CL 20:5_18:2_20:4_16:1

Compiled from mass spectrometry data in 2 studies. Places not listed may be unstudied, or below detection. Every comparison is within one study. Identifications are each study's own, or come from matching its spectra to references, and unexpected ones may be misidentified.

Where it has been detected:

A549 cells (Homo sapiens) [1 study]
LS174T cells (Homo sapiens) [1 study]
liver (Mus musculus) [1 study]